## Crithidia fasciculata Cf-C1: proteins in substrate-attached versus swimming cells (rows 1–384 of 768)

Crithidia fasciculata is a mosquito trypanosomatid that swims freely in culture but can adhere to plastic by its flagellum. After adhering, the cell shortens its flagellum, rounds up and forms a hemidesmosome-like attachment plaque, mirroring how trypanosomatids attach to insect tissues. Attached cells were obtained by letting swimming cells settle on an untreated Petri dish for 2 hours, washing off unattached cells and growing the rest without agitation for 24 hours. They were compared with log-phase swimming cells from rocking cultures, all of strain Cf-C1 in brain heart infusion medium with hemin.

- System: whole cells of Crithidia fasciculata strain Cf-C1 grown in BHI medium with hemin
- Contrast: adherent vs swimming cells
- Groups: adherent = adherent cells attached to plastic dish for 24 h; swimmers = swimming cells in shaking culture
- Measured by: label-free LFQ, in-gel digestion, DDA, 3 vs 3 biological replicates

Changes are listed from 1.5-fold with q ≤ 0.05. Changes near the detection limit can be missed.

Of 3608 proteins tested, 333 were higher and 435 lower in “adherent” than in “swimmers”.

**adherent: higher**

| gene name | protein | factor |
| --- | --- | --- |
| CFAC1_240034000 | NADH-dependent fumarate reductase-like protein | 34x |
| CFAC1_040011700 | GP63, leishmanolysin | 30x |
| CFAC1_250021600 | Iron-containing alcohol dehydrogenase, putative | 21x |
| CFAC1_300097000 | Cysteine-rich motif following a subset of SET domains/SET (Su(var)3-9, Enhancer-of-zeste, Trithorax) domain containing p | 19x |
| CFAC1_270037000 | amino acid permease | 17x |
| CFAC1_300086000 | Fusaric acid resistance protein-like, putative | 16x |
| CFAC1_050023300 | ATP-dependent helicase, putative | 13x |
| CFAC1_110021900 | Kinesin motor domain containing protein, putative | 12x |
| CFAC1_290055100 | hypothetical protein, conserved | 9.9x |
| CFAC1_040010200 | folate/biopterin transporter, putative | 9.6x |
| CFAC1_210016900 | malic enzyme, putative | 9.3x |
| CFAC1_280071100 | glucose transporter 3 | 8.4x |
| CFAC1_230020800 | cysteine desulfhydrase | 8x |
| CFAC1_110007200 | carboxypeptidase, putative | 7.7x |
| CFAC1_050026400 | cytochrome b5-like protein (pseudogene) | 7.5x |
| CFAC1_220045900 | squalene monooxygenase-like protein | 7.2x |
| CFAC1_270014500 | amino acid transporter aATP11, putative | 6.2x |
| CFAC1_270036900 | amino acid permease | 6.2x |
| CFAC1_160017800 | sphingolipid delta 4 desaturase, putative | 6x |
| CFAC1_240005900 | coproporphyrinogen III oxidase | 5.8x |
| CFAC1_060008600 | Cytochrome b5-like Heme/Steroid binding domain/Fatty acid hydroxylase superfamily, putative | 5.7x |
| CFAC1_270063800 | short chain dehydrogenase, putative | 5.4x |
| CFAC1_260023700 | N-acetyltransferase B complex (NatB) non catalytic subunit, putative | 5.3x |
| CFAC1_230036900 | Cupin-like domain containing protein, putative | 5.1x |
| CFAC1_210036700 | enoyl-CoA hydratase/Enoyl-CoA isomerase/3- hydroxyacyl-CoA dehydrogenase, putative | 4.7x |
| CFAC1_170015400 | glycosomal malate dehydrogenase | 4.6x |
| CFAC1_300022200 | phenylalanine-4-hydroxylase | 4.4x |
| CFAC1_290070200 | Thiamine pyrophosphate enzyme, N-terminal TPP binding domain/Thiamine pyrophosphate enzyme, central domain/Thiamine pyro | 4.4x |
| CFAC1_120018500 | Protein of unknown function (DUF3184), putative | 4.1x |
| CFAC1_190021500 | long chain polyunsaturated fatty acid elongation enzyme-like protein | 4.1x |
| CFAC1_250053400 | fatty-acid desaturase, putative | 4.1x |
| CFAC1_210036100 | glycosomal phosphoenolpyruvate carboxykinase, putative | 4.1x |
| CFAC1_200036200 | RNA recognition motif. (a.k.a. RRM, RBD, or RNP domain), putative | 4x |
| CFAC1_300036900 | DNA topoisomerase ii | 4x |
| CFAC1_120006900 | 2OG-Fe(II) oxygenase superfamily, putative | 3.8x |
| CFAC1_260045100 | RNA-binding protein, putative | 3.8x |
| CFAC1_290069200 | small nuclear ribonucleoprotein, putative | 3.6x |
| CFAC1_090011100 | DnaJ domain containing protein, putative | 3.4x |
| CFAC1_050026200 | DNA J-binding protein, putative | 3.3x |
| CFAC1_260018500 | mitotic cyclin, putative | 3.3x |
| CFAC1_260061100 | cytochrome p450-like protein | 3.3x |
| CFAC1_230030400 | NUC173 domain containing protein, putative | 3.3x |
| CFAC1_030014800 | hypothetical protein, conserved | 3.2x |
| CFAC1_200029100 | C-8 sterol isomerase-like protein | 3.1x |
| CFAC1_300013600 | SNARE associated Golgi protein, putative | 3.1x |
| CFAC1_270060200 | 2-oxoglutarate dehydrogenase, e3 component, lipoamidedehydrogenase-like protein | 3.1x |
| CFAC1_130013400 | xanthine phosphoribosyltransferase | 3.1x |
| CFAC1_170027600 | pumillio protein 9, putative | 3.1x |
| CFAC1_290055500 | acyl-CoA binding protein, putative | 3.1x |
| CFAC1_270022600 | hypothetical protein, conserved | 3.1x |
| CFAC1_190020700 | exportin 1, putative | 3x |
| CFAC1_300042500 | leucine-rich repeat protein, putative | 3x |
| CFAC1_110016100 | fatty acid elongase, putative | 3x |
| CFAC1_300046100 | glutamate dehydrogenase, putative | 3x |
| CFAC1_170010100 | lipoic acid synthetase, mitochondrial precursor, putative | 3x |
| CFAC1_270008700 | Cupin superfamily protein, putative | 3x |
| CFAC1_240037800 | NADH-dependent fumarate reductase-like protein | 2.9x |
| CFAC1_240029400 | hypothetical protein, conserved | 2.9x |
| CFAC1_190015900 | Mannitol dehydrogenase Rossmann domain/Mannitol dehydrogenase C-terminal domain containing protein, putative | 2.9x |
| CFAC1_190024600 | Putative cyclase, putative | 2.9x |
| CFAC1_300097200 | hypothetical protein, conserved | 2.9x |
| CFAC1_210043600 | hypothetical protein, conserved | 2.9x |
| CFAC1_280067700 | hypothetical protein, conserved | 2.9x |
| CFAC1_280021500 | hypothetical protein, conserved | 2.9x |
| CFAC1_260046400 | Phytanoyl-CoA dioxygenase (PhyH), putative | 2.8x |
| CFAC1_210017800 | triosephosphate isomerase | 2.8x |
| CFAC1_290059900 | Right handed beta helix region containing protein, putative | 2.8x |
| CFAC1_250045100 | Glutathione S-transferase, C-terminal domain containing protein, putative | 2.8x |
| CFAC1_280019000 | SKP1-like protein | 2.8x |
| CFAC1_300105100 | Lsm12 protein, putative | 2.8x |
| CFAC1_280037700 | ribosomal protein L29, putative | 2.8x |
| CFAC1_160031300 | glutamate 5-kinase, putative | 2.8x |
| CFAC1_230051900 | cytochrome p450-like protein | 2.8x |
| CFAC1_280010700 | Sugar (and other) transporter, putative | 2.7x |
| CFAC1_210038700 | ubiquitin-conjugating enzyme, putative | 2.7x |
| CFAC1_200025700 | dihydrolipoamide dehydrogenase, putative | 2.7x |
| CFAC1_100020100 | phosphate transporter, putative | 2.7x |
| CFAC1_250017000 | hypothetical protein | 2.7x |
| CFAC1_130024600 | Glutathione S-transferase, C-terminal domain containing protein, putative | 2.7x |
| CFAC1_250015900 | cAMP binding protein, putative | 2.6x |
| CFAC1_200028300 | hypothetical protein, conserved | 2.6x |
| CFAC1_100014900 | Leucine rich repeat N-terminal domain/Leucine Rich Repeat/Leucine Rich repeat, putative | 2.6x |
| CFAC1_210039400 | hypothetical protein, conserved | 2.6x |
| CFAC1_270060300 | acetoin dehydrogenase e3 component-like protein | 2.6x |
| CFAC1_250014800 | zinc finger protein family member, putative | 2.6x |
| CFAC1_100024400 | thymine-7-hydroxylase, putative | 2.5x |
| CFAC1_280071500 | hypothetical protein, conserved | 2.5x |
| CFAC1_290065400 | LicD family, putative | 2.5x |
| CFAC1_300106200 | HECT-domain (ubiquitin-transferase), putative | 2.5x |
| CFAC1_300036100 | Mannosyl oligosaccharide glucosidase, putative | 2.5x |
| CFAC1_250053500 | notchless homolog, putative | 2.5x |
| CFAC1_060012700 | kinase-like protein | 2.5x |
| CFAC1_300043800 | cytochrome oxidase assembly protein-like protein | 2.5x |
| CFAC1_230048200 | glycosomal transporter (GAT3), putative | 2.5x |
| CFAC1_060006000 | D-3-phosphoglycerate dehydrogenase-like protein | 2.5x |
| CFAC1_120016100 | Membrane transport protein, putative | 2.5x |
| CFAC1_080022100 | delta-5 fatty acid desaturase | 2.5x |
| CFAC1_250012400 | U2 small nuclear ribonucleoprotein 16.5K, putative | 2.4x |
| CFAC1_260024800 | ribosome biogenesis regulatory protein (RRS1), putative | 2.4x |
| CFAC1_280030600 | 40S ribosomal protein S24e | 2.4x |
| CFAC1_200026300 | hypothetical protein, conserved | 2.4x |
| CFAC1_160007100 | cytochrome b-domain protein, putative | 2.4x |
| CFAC1_280076400 | 2,3-bisphosphoglycerate-independent phosphoglycerate mutase | 2.4x |
| CFAC1_150009100 | terbinafine resistance locus protein (yip1) | 2.4x |
| CFAC1_100016300 | prefoldin subunit 2, putative | 2.3x |
| CFAC1_190011700 | Sulfite exporter TauE/SafE, putative | 2.3x |
| CFAC1_180007000 | phosphoglycerate kinase B, cytosolic | 2.3x |
| CFAC1_150011600 | hypothetical protein, conserved | 2.3x |
| CFAC1_300097600 | hypothetical protein, conserved | 2.3x |
| CFAC1_180023200 | deoxyuridine triphosphatase, putative | 2.3x |
| CFAC1_290014200 | type II (glutathione peroxidase-like) tryparedoxin peroxidase | 2.3x |
| CFAC1_240027800 | hypothetical protein, conserved | 2.3x |
| CFAC1_110028300 | mitochondrial pyruvate carrier protein 2, putative | 2.3x |
| CFAC1_020011400 | GTPase, putative | 2.3x |
| CFAC1_030011200 | Phytanoyl-CoA dioxygenase (PhyH), putative | 2.3x |
| CFAC1_300036700 | unspecified product | 2.3x |
| CFAC1_300077200 | transporter-like protein | 2.3x |
| CFAC1_180017000 | 1,2-Dihydroxy-3-keto-5-methylthiopentene dioxygenase, putative | 2.2x |
| CFAC1_270014600 | C-5 sterol desaturase, putative | 2.2x |
| CFAC1_180013800 | rRNA biogenesis protein-like protein | 2.2x |
| CFAC1_250040300 | hypothetical protein, conserved | 2.2x |
| CFAC1_260008400 | hexokinase, putative | 2.2x |
| CFAC1_160014800 | ubiquitin-conjugating enzyme E2, putative | 2.2x |
| CFAC1_090008300 | cystathionine beta-synthase | 2.2x |
| CFAC1_300023800 | haloacid dehalogenase-like hydrolase-like protein | 2.2x |
| CFAC1_290068400 | phosphomannomutase-like protein | 2.2x |
| CFAC1_300061400 | 60S ribosomal protein L26, putative | 2.2x |
| CFAC1_210033400 | ribonucleoside-diphosphate reductase small chain, putative | 2.2x |
| CFAC1_290060500 | hypothetical protein, conserved | 2.2x |
| CFAC1_230050400 | hypothetical protein | 2.2x |
| CFAC1_170028300 | hypothetical protein, conserved | 2.1x |
| CFAC1_290063400 | aldose 1-epimerase-like protein | 2.1x |
| CFAC1_110013600 | hypothetical protein, conserved | 2.1x |
| CFAC1_120018200 | protein kinase, putative | 2.1x |
| CFAC1_130017300 | 40S ribosomal protein S23, putative | 2.1x |
| CFAC1_280050500 | hypothetical protein, conserved | 2.1x |
| CFAC1_200033000 | ATP-dependent phosphofructokinase | 2.1x |
| CFAC1_100019100 | peroxisomal targeting signal type 2 receptor, putative | 2.1x |
| CFAC1_070018100 | sterol 14-alpha-demethylase, putative | 2.1x |
| CFAC1_190007500 | Utp14 protein, putative | 2.1x |
| CFAC1_260054400 | glyceraldehyde 3-phosphate dehydrogenase, glycosomal | 2.1x |
| CFAC1_270058200 | uridine kinase-like protein | 2.1x |
| CFAC1_170025000 | GIPL galf transferase, putative | 2.1x |
| CFAC1_180025200 | C2 domain/Ankyrin repeats (3 copies), putative | 2.1x |
| CFAC1_080012900 | adp/ATP carrier-like protein | 2x |
| CFAC1_110015700 | fatty acid elongase, putative | 2x |
| CFAC1_300103800 | 50S ribosome-binding GTPase, putative | 2x |
| CFAC1_290032600 | ribosomal protein S25 | 2x |
| CFAC1_070011500 | cytochrome b5, putative | 2x |
| CFAC1_180006900 | phosphoglycerate kinase B, cytosolic | 2x |
| CFAC1_250032400 | DEAD box RNA helicase, putative | 2x |
| CFAC1_170008900 | Complex 1 protein (LYR family), putative | 2x |
| CFAC1_280049500 | 60S ribosomal protein L22, putative | 2x |
| CFAC1_050006000 | Thymidylate kinase, putative | 2x |
| CFAC1_300030800 | AARP2CN (NUC121) domain/Protein of unknown function (DUF663), putative | 2x |
| CFAC1_210034000 | D-lactate dehydrogenase-like protein | 2x |
| CFAC1_290005700 | brix domain containing-like protein | 1.9x |
| CFAC1_230044300 | Stress responsive A/B Barrel Domain, putative | 1.9x |
| CFAC1_290014400 | aspartate--ammonia ligase, putative | 1.9x |
| CFAC1_290028200 | ascorbate peroxidase | 1.9x |
| CFAC1_260036600 | hypothetical protein, conserved | 1.9x |
| CFAC1_040018900 | RNA-binding protein-like protein | 1.9x |
| CFAC1_300065300 | 60S ribosomal protein L32 | 1.9x |
| CFAC1_190010700 | prostaglandin f synthase, putative | 1.9x |
| CFAC1_300070600 | 60S ribosomal protein L12, putative | 1.9x |
| CFAC1_050010800 | long-chain-fatty-acid-CoA ligase, putative | 1.9x |
| CFAC1_240037900 | NADH-dependent fumarate reductase-like protein | 1.9x |
| CFAC1_260041400 | succinyl-coa:3-ketoacid-coenzyme a transferase- like protein | 1.9x |
| CFAC1_100018700 | hypothetical protein, conserved | 1.9x |
| CFAC1_070016700 | pyruvate phosphate dikinase, putative | 1.9x |
| CFAC1_100017900 | hypothetical protein, conserved | 1.9x |
| CFAC1_110024200 | enolase | 1.9x |
| CFAC1_300098500 | MCAK-like kinesin, putative | 1.9x |
| CFAC1_300100100 | TPR repeat/Uncharacterised protein family (UPF0121), putative | 1.9x |
| CFAC1_260029400 | Histone-binding protein RBBP4 or subunit C of CAF1 complex/WD domain, G-beta repeat, putative | 1.9x |
| CFAC1_080013700 | hypothetical protein, conserved | 1.9x |
| CFAC1_290026500 | 40S ribosomal protein S33, putative | 1.9x |
| CFAC1_210012100 | UDP-galactose transporter, putative | 1.9x |
| CFAC1_210038400 | translation initiation factor IF-2, putative | 1.9x |
| CFAC1_290006800 | Phosphoribosyl transferase domain containing protein, putative | 1.9x |
| CFAC1_280079500 | Ribosomal protein L1p/L10e family, putative | 1.9x |
| CFAC1_230032200 | hypothetical protein, conserved | 1.9x |

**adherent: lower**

| gene name | description | factor |
| --- | --- | --- |
| CFAC1_140013700 | peroxisomal enoyl-coa hydratase, putative | 26x |
| CFAC1_270006900 | hypothetical protein, conserved | 14x |
| CFAC1_290050800 | Thioredoxin, putative | 13x |
| CFAC1_240014600 | hypothetical protein, conserved | 12x |
| CFAC1_290021100 | amidohydrolase, putative | 11x |
| CFAC1_220042400 | hypothetical protein, conserved | 11x |
| CFAC1_270062900 | hypothetical protein | 11x |
| CFAC1_280047500 | paraflagellar rod component, putative | 10x |
| CFAC1_290029200 | malate dehydrogenase, putative | 9.8x |
| CFAC1_250044500 | hypothetical protein, conserved | 9.8x |
| CFAC1_020020500 | MORN repeat, putative | 9.4x |
| CFAC1_180027200 | acyl-coenzyme a dehydrogenase, putative | 7.9x |
| CFAC1_230018700 | O-methyltransferase, putative | 7.6x |
| CFAC1_290062200 | acetyl-CoA C-acetyltransferase, putative | 7x |
| CFAC1_060021200 | zinc finger (CCCH type) protein, putative | 6.9x |
| CFAC1_050024200 | paraflagellar rod component, putative | 6.6x |
| CFAC1_250023800 | The ARF-like 2 binding protein BART, putative | 6.4x |
| CFAC1_040013700 | Tat (twin-arginine translocation) pathway signal sequence, putative | 6.4x |
| CFAC1_050010700 | long-chain-fatty-acid-CoA ligase, putative | 6.4x |
| CFAC1_200031100 | enoyl-CoA hydratase/isomerase-like protein | 6.2x |
| CFAC1_280020300 | hypothetical protein, conserved | 6.1x |
| CFAC1_300076500 | acyl-CoA dehydrogenase, putative | 6.1x |
| CFAC1_220020200 | aldehyde dehydrogenase, mitochondrial precursor | 5.9x |
| CFAC1_210043200 | hypothetical protein, conserved | 5.7x |
| CFAC1_250019700 | short chain 3-hydroxyacyl-CoA dehydrogenase, putative | 5.7x |
| CFAC1_230047000 | Calpain family cysteine protease/Calpain large subunit, domain III, putative | 5.4x |
| CFAC1_240033900 | aspartate aminotransferase, putative | 5.3x |
| CFAC1_180028100 | glucosamine-fructose-6-phosphate aminotransferase, putative | 5.3x |
| CFAC1_040020600 | flagellar protofilament ribbon protein-like protein | 5.1x |
| CFAC1_270024500 | monoglyceride lipase, putative | 5x |
| CFAC1_250023400 | hypothetical protein, conserved | 5x |
| CFAC1_080009900 | Paraflagellar rod protein, putative | 5x |
| CFAC1_120025100 | hypothetical protein, conserved | 4.9x |
| CFAC1_230031600 | Cytoplasmic dynein 2 heavy chain (DYNC2H1), putative | 4.8x |
| CFAC1_260058900 | calmodulin-related protein, putative | 4.8x |
| CFAC1_140022600 | hypothetical protein, conserved | 4.7x |
| CFAC1_170027100 | Domain of unknown function (DUF1935), putative | 4.7x |
| CFAC1_060016000 | hypothetical protein, conserved | 4.6x |
| CFAC1_060019800 | hypothetical protein | 4.4x |
| CFAC1_280055100 | hypothetical protein, conserved | 4.4x |
| CFAC1_010013500 | alanine aminotransferase | 4.4x |
| CFAC1_230041800 | isovaleryl-coA dehydrogenase, putative | 4.4x |
| CFAC1_070015200 | Leucine Rich repeat, putative | 4.4x |
| CFAC1_050011200 | long-chain-fatty-acid-CoA ligase, putative | 4.3x |
| CFAC1_130020700 | adenylate kinase, putative | 4.2x |
| CFAC1_200024800 | paraflagellar rod protein 2C | 4.2x |
| CFAC1_100014600 | Leucine rich repeat N-terminal domain containing protein, putative | 4.2x |
| CFAC1_210028600 | Cytoplasmic dynein 2 heavy chain (DYNC2H1), putative | 4.2x |
| CFAC1_280078200 | Thioesterase superfamily, putative | 4.2x |
| CFAC1_280033600 | hypothetical protein, conserved | 4.2x |
| CFAC1_190009600 | hypothetical protein, conserved | 4.1x |
| CFAC1_150013400 | GP63, leishmanolysin | 4.1x |
| CFAC1_250050700 | 3-oxoacyl-(acyl-carrier protein) reductase, putative | 4.1x |
| CFAC1_280065600 | Nitroreductase family, putative | 4x |
| CFAC1_280006500 | carboxypeptidase, putative | 4x |
| CFAC1_200014400 | AAA domain (dynein-related subfamily)/von Willebrand factor type A domain containing protein, putative | 4x |
| CFAC1_270033900 | hypothetical protein, conserved | 4x |
| CFAC1_260017200 | hypothetical protein, conserved | 3.9x |
| CFAC1_240038500 | flavoprotein monooxygenase, putative | 3.9x |
| CFAC1_160026600 | WD domain, G-beta repeat, putative | 3.9x |
| CFAC1_300048700 | AUT2/APG4/ATG4 cysteine peptidase, putative | 3.9x |
| CFAC1_010016200 | n-ethylmaleimide reductase-like protein | 3.8x |
| CFAC1_300090700 | protein kinase A catalytic subunit isoform 2 | 3.7x |
| CFAC1_280030400 | hypothetical protein, conserved | 3.7x |
| CFAC1_260046500 | Phytanoyl-CoA dioxygenase (PhyH), putative | 3.7x |
| CFAC1_280053900 | pentatricopeptide repeat domain containing protein, putative | 3.7x |
| CFAC1_210037200 | hypothetical protein, conserved | 3.6x |
| CFAC1_220031000 | protein kinase A regulatory subunit, putative | 3.6x |
| CFAC1_260041200 | Coenzyme A transferase, putative | 3.6x |
| CFAC1_050012400 | hypothetical protein, conserved | 3.6x |
| CFAC1_200008700 | iron superoxide dismutase | 3.6x |
| CFAC1_220040700 | Dynein light chain Tctex-type, putative | 3.5x |
| CFAC1_290005400 | carboxypeptidase, putative | 3.5x |
| CFAC1_280039900 | EF-hand domain pair, putative | 3.5x |
| CFAC1_300073500 | Fumarylacetoacetate (FAA) hydrolase family, putative | 3.4x |
| CFAC1_300059100 | hypothetical protein, conserved | 3.4x |
| CFAC1_010015300 | N-acyl-L-amino acid amidohydrolase, putative | 3.3x |
| CFAC1_180017900 | hypothetical protein, conserved | 3.3x |
| CFAC1_260060400 | casein kinase 1 isoform 2, putative | 3.3x |
| CFAC1_250034900 | glyceraldehyde 3-phosphate dehydrogenase, cytosolic, putative | 3.3x |
| CFAC1_290064400 | amidinotransferase, putative | 3.3x |
| CFAC1_170028900 | hypothetical protein, conserved | 3.3x |
| CFAC1_280046400 | Amastin surface glycoprotein, putative | 3.3x |
| CFAC1_100009800 | ATG8/AUT7/APG8/PAZ2, putative | 3.2x |
| CFAC1_120025300 | paraflagellar rod protein 2C | 3.2x |
| CFAC1_220025700 | hypothetical protein, conserved | 3.2x |
| CFAC1_230031800 | hypothetical protein, conserved | 3.2x |
| CFAC1_180008300 | unspecified product | 3.2x |
| CFAC1_230034600 | Domain of unknown function (DUF543), putative | 3.2x |
| CFAC1_190009500 | hypothetical protein, conserved | 3.2x |
| CFAC1_270023200 | hypothetical protein | 3.1x |
| CFAC1_170026000 | calpain-like cysteine peptidase, putative | 3.1x |
| CFAC1_280072700 | rib72 protein-like protein | 3.1x |
| CFAC1_280015200 | paraflagellar rod component, putative | 3.1x |
| CFAC1_160020900 | Thioesterase-like superfamily, putative | 3.1x |
| CFAC1_190020300 | dynein, putative | 3.1x |
| CFAC1_260052900 | hypothetical protein, conserved | 3.1x |
| CFAC1_220032800 | Alba, putative | 3.1x |
| CFAC1_250035000 | tyrosine aminotransferase | 3.1x |
| CFAC1_050007400 | cyclophilin 12, putative | 3x |
| CFAC1_170019400 | 4-coumarate:coa ligase-like protein | 3x |
| CFAC1_170019500 | AMP-binding enzyme, putative | 3x |
| CFAC1_220032600 | flagellar radial spoke protein, putative | 3x |
| CFAC1_290030500 | hypothetical protein, conserved | 3x |
| CFAC1_240042700 | glutamate dehydrogenase | 3x |
| CFAC1_240048300 | cAMP specific phosphodiesterase, putative | 3x |
| CFAC1_290047500 | Protein of unknown function (DUF3808), putative | 3x |
| CFAC1_190031900 | Domain of unknown function (DUF4200), putative | 3x |
| CFAC1_270024300 | N-acyl-L-amino acid amidohydrolase, putative | 3x |
| CFAC1_290014800 | amidohydrolase, putative | 3x |
| CFAC1_170026300 | Domain of unknown function (DUF1935), putative | 2.9x |
| CFAC1_280017400 | 2,4-dienoyl-coa reductase fadh1, putative | 2.9x |
| CFAC1_240021300 | intraflagellar transport protein-like protein | 2.9x |
| CFAC1_290020000 | hypothetical protein, conserved | 2.9x |
| CFAC1_220037200 | hypothetical protein, conserved | 2.9x |
| CFAC1_290040400 | amastin-like protein | 2.9x |
| CFAC1_300041400 | acyl-CoA dehydrogenase, putative | 2.9x |
| CFAC1_170026200 | calpain-like cysteine peptidase, Clan CA, family C2 | 2.8x |
| CFAC1_230042700 | Repeat of unknown function (DUF1126)/EF-hand domain pair, putative | 2.8x |
| CFAC1_270060600 | Peptidase family M20/M25/M40/Peptidase dimerisation domain containing protein, putative | 2.8x |
| CFAC1_150025200 | Cathepsin propeptide inhibitor domain (I29)/Papain family cysteine protease, putative | 2.8x |
| CFAC1_270033500 | thiolase protein-like protein | 2.7x |
| CFAC1_260048100 | hypothetical protein, conserved | 2.7x |
| CFAC1_290070300 | Thiamine pyrophosphate enzyme, N-terminal TPP binding domain/Thiamine pyrophosphate enzyme, central domain/Thiamine pyro | 2.7x |
| CFAC1_140022300 | Mitochondrial carrier protein, putative | 2.7x |
| CFAC1_300030600 | Domain of unknown function (DUF4586), putative | 2.7x |
| CFAC1_250035100 | tyrosine aminotransferase | 2.7x |
| CFAC1_080014000 | electron transfer flavoprotein-ubiquinone oxidoreductase, putative | 2.7x |
| CFAC1_220024400 | cAMP response protein, putative | 2.7x |
| CFAC1_190042800 | outer dynein arm docking complex, putative | 2.7x |
| CFAC1_280015300 | Intra-flagellar transport protein 57, putative | 2.6x |
| CFAC1_290075900 | 1,2-Dihydroxy-3-keto-5-methylthiopentene dioxygenase, putative | 2.6x |
| CFAC1_180012400 | hypothetical protein, conserved | 2.6x |
| CFAC1_220018700 | hypothetical protein | 2.6x |
| CFAC1_280021600 | Pumilio-family RNA binding repeat, putative | 2.6x |
| CFAC1_300011800 | Nucleoside transporter, putative | 2.6x |
| CFAC1_180027800 | hypothetical protein, conserved | 2.5x |
| CFAC1_270037700 | glutamamyl carboxypeptidase, putative | 2.5x |
| CFAC1_090007300 | hypothetical protein, conserved | 2.5x |
| CFAC1_290040300 | amastin-like protein | 2.5x |
| CFAC1_250050200 | STOP axonemal protein, putative | 2.5x |
| CFAC1_120017600 | dynein light chain, putative | 2.5x |
| CFAC1_050010500 | long-chain-fatty-acid-CoA ligase, putative | 2.5x |
| CFAC1_200031200 | mitogen-activated protein kinase kinase, putative | 2.5x |
| CFAC1_250020000 | hypothetical protein, conserved | 2.4x |
| CFAC1_280075700 | Sperm tail/Sperm tail C-terminal domain containing protein, putative | 2.4x |
| CFAC1_270037100 | glutamamyl carboxypeptidase, putative | 2.4x |
| CFAC1_240026000 | 2-oxoisovalerate dehydrogenase beta subunit, mitochondrial precursor, putative | 2.4x |
| CFAC1_270059600 | ubiquinol-cytochrome-c reductase-like protein | 2.4x |
| CFAC1_210025600 | ATP-dependent zinc metallopeptidase, putative | 2.4x |
| CFAC1_200016700 | putative NAD(P)H quinone oxidoreductase, PIG3 family, putative | 2.4x |
| CFAC1_290059300 | Nucleoside diphosphate kinase, putative | 2.4x |
| CFAC1_290030200 | hypothetical protein, conserved | 2.4x |
| CFAC1_270024400 | N-acyl-L-amino acid amidohydrolase, putative | 2.4x |
| CFAC1_290013300 | Regulator of chromosome condensation (RCC1) repeat, putative | 2.3x |
| CFAC1_140028700 | hypothetical protein, conserved | 2.3x |
| CFAC1_110020200 | hypothetical protein | 2.3x |
| CFAC1_150010300 | argininosuccinate synthase, putative | 2.3x |
| CFAC1_090012700 | hypothetical protein, conserved | 2.3x |
| CFAC1_300032900 | X-pro, dipeptidyl-peptidase,serine peptidase, Clan SC, family S15, putative | 2.3x |
| CFAC1_280075000 | similarity to endo-1-like protein | 2.3x |
| CFAC1_100020000 | flagellar radial spoke protein-like, putative | 2.3x |
| CFAC1_280040600 | nudix hydrolase-like protein | 2.3x |
| CFAC1_240033100 | proteasome activator protein pa26, putative | 2.3x |
| CFAC1_260032600 | calcium-binding protein, putative | 2.3x |
| CFAC1_300055600 | Miro-like protein, putative | 2.3x |
| CFAC1_280048600 | hypothetical protein, conserved | 2.2x |
| CFAC1_150022800 | hypothetical protein, conserved | 2.2x |
| CFAC1_190031300 | heat shock protein-like protein, putative | 2.2x |
| CFAC1_130007400 | acidocalcisomal pyrophosphatase | 2.2x |
| CFAC1_300100500 | NIMA-related kinase, putative | 2.2x |
| CFAC1_220039300 | Dpy-30 motif containing protein, putative | 2.2x |
| CFAC1_190032800 | Cytidylyltransferase, putative | 2.2x |
| CFAC1_210005200 | pyruvate dehydrogenase (lipoamide) kinase, putative | 2.2x |
| CFAC1_300019100 | electron-transfer-flavoprotein, alpha polypeptide, putative | 2.2x |
| CFAC1_060009900 | GPR1/FUN34/yaaH family, putative | 2.2x |
| CFAC1_160031500 | carboxypeptidase, putative | 2.2x |
| CFAC1_010015000 | N-acyl-L-amino acid amidohydrolase, putative | 2.2x |
| CFAC1_270048900 | CRAL/TRIO domain containing protein, putative | 2.2x |
| CFAC1_080017200 | 6-phosphofructo-2-kinase/fructose-2,6-biphosphatase, putative | 2.2x |
| CFAC1_080005900 | FAD dependent oxidoreductase, putative | 2.2x |
| CFAC1_040012200 | Protein kinase domain containing protein, putative | 2.2x |

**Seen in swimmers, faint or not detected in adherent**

| symbol | protein name | replicates detected |
| --- | --- | --- |
| CFAC1_020010300 | hypothetical protein | 3/3 |
| CFAC1_210023200 | amastin-like surface protein-like protein | 3/3 |
| CFAC1_230012400 | hypothetical protein, conserved | 3/3 |
| CFAC1_200010400 | hypothetical protein, conserved | 3/3 |
| CFAC1_300070400 | short chain dehydrogenase, putative | 3/3 |
| CFAC1_140014700 | serine/threonine kinase-like protein, putative | 3/3 |
| CFAC1_280034100 | hypothetical protein, conserved | 3/3 |
| CFAC1_140020300 | cAMP phosphodiesterase A, putative | 3/3 |
| CFAC1_210042200 | hypothetical protein, conserved | 3/3 |
| CFAC1_260041100 | 3-oxoacid CoA-transferase, A subunit, putative | 3/3 |
| CFAC1_300006000 | dynein regulatory complex subunit, putative | 3/3 |
| CFAC1_200009000 | mitochondrial associated ribonuclease, putative | 3/3 |
| CFAC1_210020300 | hypothetical protein, conserved | 3/3 |
| CFAC1_200011300 | Complex1_LYR-like, putative | 3/3 |
| CFAC1_300090200 | protein kinase A catalytic subunit isoform 2 | 3/3 |
| CFAC1_290046500 | d-isomer specific 2-hydroxyacid dehydrogenase- like protein | 3/3 |
| CFAC1_270013600 | unspecified product | 3/3 |
| CFAC1_180009800 | Major Facilitator Superfamily, putative | 3/3 |
| CFAC1_020023800 | Repeat of unknown function (DUF1126), putative | 3/3 |
| CFAC1_210006100 | Calmodulin-binding, putative | 3/3 |

In attached cells the GP63 (leishmanolysin) surface protease rises sharply, together with an NADH-dependent fumarate reductase-like protein and several nutrient transporters. Flagellar components fall or go undetected, which fits the shortened flagellum of attached cells: paraflagellar rod proteins drop, and a dynein regulatory complex subunit and cAMP phosphodiesterase A are detected only in swimmers. The two forms also differ in growth conditions, static dish versus agitated suspension, so some metabolic shifts, such as the lower levels of several fatty acid beta-oxidation enzymes in attached cells, may partly reflect aeration and culture density.